Targeted metabolite panel of human male blood plasma, positive ionization

Healthy adult men served as controls in a chronic fatigue syndrome study, and their plasma was extracted with cold methanol/acetonitrile. The extracts were measured with a targeted hydrophilic-interaction LC-MS/MS panel on a triple quadrupole in positive ion mode, with stable-isotope internal standards. The panel includes amino acids, acylcarnitines, ceramides, sterols and phospholipids.

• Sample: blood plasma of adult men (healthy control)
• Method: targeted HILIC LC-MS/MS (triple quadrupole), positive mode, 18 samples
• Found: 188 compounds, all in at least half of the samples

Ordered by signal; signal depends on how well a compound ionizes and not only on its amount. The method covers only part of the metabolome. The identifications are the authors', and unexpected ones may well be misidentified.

• Acetylcarnitine
• Leucine
• Isoleucine
• Glutamine
• CAR 8:1
• CAR 3:0
• Lysine
• Pipecolic acid
• Creatinine
• Proline
• Creatine
• Tryptophan
• Phenylalanine
• CAR 4:0
• CAR 8:0
• Methionine
• CAR 5:0
• Urea
• Dimethylglycine
• Adenosine
• 1-Methylhistidine
• Histidine
• Adenine
• CAR 10:1
• Cer 18:1;O2/16:0
• Alanine
• Cer 18:1;O2/24:1
• Cholesterol
• CAR 6:0
• Dimethylarginine
• CAR 12:0
• CAR 16:0
• Cysteamine
• 1-Methyladenosine
• CAR 7:0;diacid
• Ethanolamine
• PC 16:0/18:1
• CAR 3:0;DC
• Choline
• Carnitine
• PC 18:0/18:2
• Sarcosine
• CAR 14:0
• Glutamic acid
• Serine
• S-Methylcysteine
• Kynurenine
• Cer 18:1;O2/24:0
• CAR 5:0;O
• Valine
• LPC 18:0
• PC 36:1
• CAR 12:1
• Hydroxyproline
• alpha-Tocopherol
• Glycerophosphocholine
• Glutarylcarnitine
• Asparagine
• HexCer 18:1;O2/16:0
• Tyrosine
• PC 32:2
• CAR 5:1
• Cer 18:1;O2/24:2
• PC 38:5
• Cer 18:1;O2/22:0
• PC 16:0/18:2
• 7-Methylguanine
• Homoarginine
• Betaine
• CAR 12:0;O
• Cer 18:1;O2/24:0;O
• Cer 18:1;O2/18:0
• Cer 18:1;O2/23:0 or Cer 18:1;O2/22:1;O
• PC 30:0
• 1-Methylnicotinamide
• CAR 16:1;O
• Serotonin
• PC 16:0/16:0
• Ureidopropionic acid
• PC 16:0/20:4
• Ornithine
• CAR 16:0;OH
• PC 40:6
• CAR 18:0
• PC O-36:4
• Glycine
• CAR 10:0
• Cytosine
• Phosphorylcholine
• CAR 6:0;O2
• Cer 18:1;O2/18:1
• PC 16:0/22:6
• Cer 18:1;O2/20:0
• Histamine
• 7-Dehydrocholesterol
• Cholestenone
• Cer 18:1;O2/22:1
• Suberylcarnitine
• LPC 16:0
• Dopamine
• N-alpha-Acetylarginine
• Cer 18:1;O2/25:0
• Cer 18:1;O2/22:2
• Imidazoleacetic acid
• N-Acetylornithine
• 7-Ketocholesterol
• Cytidine
• 3-Aminoisobutyric acid
• BMP 16:0_16:0
• PC 36:0
• Desmosterol
• Saccharopine
• CAR 18:2;O
• Zymosterol
• PC 32:1
• CAR 14:1;OH
• beta-Alanine
• N-Oleoylethanolamine
• Spermine
• Cer 18:1;O2/22:2;O
• Cer 18:1;O2/24:2;O
• Thiamine
• 24,25-Dihydrolanosterol
• Nicotinamide
• GlcCer 18:1;O2/16:0
• BMP 18:1_16:0
• Cer 18:1;O2/16:1
• 1-Pyrroline-5-carboxylic acid
• 5'-Methylthioadenosine
• Cer 18:1;O2/20:1
• Cer 18:1;O2/16:1;O
• Cer 18:1;O2/12:0
• CAR 20:4
• 2-Aminooctanoic acid
• AMP
• Lathosterol
• Palmitoylethanolamide
• Homoserine
• Cortisol
• Cer 18:1;O2/22:0;O
• CAR 18:1
• Methionine sulfoxide
• Testosterone
• Cer 18:1;O2/18:2
• Cer 18:1;O2/18:0;O
• Nicotinamide N-oxide
• 24,25-Epoxycholesterol
• CAR 14:2
• Cer 18:1;O2/20:0;O
• Hypotaurine
• O-Acetylserine
• Cer 18:1;O2/20:1;O
• Carnosine
• Cer 18:1;O2/20:2
• Riboflavin
• PC O-40:6
• Cer 18:1;O2/26:1
• PC O-36:5
• CAR 18:2
• CAR 16:1
• Cer 18:1;O2/18:1;O
• CAR 18:1;O
• Cer 18:1;O2/26:0
• Cer 18:1;O2/26:2
• Cer 18:1;O2/16:2
• Hex3Cer 18:1;O2/16:0
• Cer 18:1;O2/16:0;O
• HexCer 18:1;O2/24:1
• GABA
• PS 34:1
• MG 20:4
• Homocysteine
• Hex3Cer 18:1;O2/24:0
• PC 18:1/22:6
• PC O-42:0
• Glycylproline
• Cer 18:1;O2/26:0;O
• Aspartylglucosamine
• BMP 18:1_16:1
• BMP 18:1_18:2
• PS 34:2
• ATP
• HexCer 18:1;O2/22:0
• Hex3Cer 18:1;O2/22:0
• LPC 24:1
• HexCer 18:1;O2/20:0
• FAD
• BMP 18:1_18:1

Acetylcarnitine and the branched-chain amino acids leucine and isoleucine give the strongest signals, and many short- and medium-chain acylcarnitines are also near the top. These reflect circulating fuel and amino acid metabolism. Response differs between compounds, so ranks are only a rough guide to concentration.